Isoc2b (Isochorismatase domain containing 2b) in Rattus norvegicus

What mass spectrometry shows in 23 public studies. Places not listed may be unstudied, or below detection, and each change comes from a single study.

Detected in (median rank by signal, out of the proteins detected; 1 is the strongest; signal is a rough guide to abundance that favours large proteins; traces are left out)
  primary hepatocytes | rank 320 of 2200 (1 study)
  heart left ventricle | rank 770 of 3400 (3 studies, 570 to 1400)
  right ventricle | rank 990 of 5300 (1 study)
  liver | rank 820 of 3500 (4 studies, 660 to 1800)
  left ventricle | rank 1100 of 5400 (1 study)
  left atrium | rank 1400 of 5600 (1 study)
  right atrium | rank 1400 of 5700 (1 study)
  heart | rank 1200 of 4200 (5 studies, 630 to 2100)
  brain | rank 1800 of 5700 (2 studies, 1300 to 2300)
  cardiomyocytes | rank 1800 of 3000 (1 study)
  neurointermediate lobe of pituitary | rank 3100 of 7800 (1 study)
  hippocampus | rank 3200 of 6800 (2 studies, 2400 to 3900)
  frontal cortex | rank 3600 of 6700 (1 study)
  nucleus accumbens | rank 3000 of 4600 (1 study)

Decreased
  Tbx18 transduction vs GFP transduction [neonatal rat ventricular myocytes in culture]: 1.6× (n=5)